**LPC 21:0**

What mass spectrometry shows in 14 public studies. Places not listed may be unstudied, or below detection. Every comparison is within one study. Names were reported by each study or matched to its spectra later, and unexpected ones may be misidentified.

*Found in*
* sciatic nerve (Mus musculus): 3 studies
* ear skin (Mus musculus): 2 studies
* kidney (Mus musculus): 2 studies
* blood plasma (Mus musculus): 2 studies
* liver (Mus musculus): 2 studies
* cerebral cortex (Mus musculus): 2 studies
* whole body (Haemonchus contortus): 1 study
* dorsal root ganglion (Mus musculus): 1 study
* epididymal adipose tissue (Mus musculus): 1 study
* skeletal muscle (Mus musculus): 1 study
* hippocampus (Mus musculus): 1 study
* olfactory bulb (Mus musculus): 1 study
* heart (Mus musculus): 1 study
* lung (Mus musculus): 1 study
* colon (Rattus norvegicus): 1 study
* intestinal neoplasm (Rattus norvegicus): 1 study
* blood serum (Rattus norvegicus): 1 study

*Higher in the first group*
* aged (112 weeks) vs young (8 weeks), in cerebral cortex of male C57BL/6J mice: 2.2-fold (n=5)
* Spade vs wild type at 4 weeks, in ear skin of mice at 4 weeks of age: 1.6-fold (n=3)
* Spade vs wild type at 8 weeks, in ear skin of mice at 8 weeks of age: 1.8-fold (n=4)
* Spade vs wild type at 10 weeks, in ear skin of mice at 10 weeks of age: 1.7-fold (n=3)

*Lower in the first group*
* db/db diabetic vs db/m control, in blood plasma of mice: 2.3-fold (n=5)
* high fat diet vs control diet, in CHCHD10 S55L heterozygous mice, in heart of 75-day-old mice: 1.7-fold (n=8)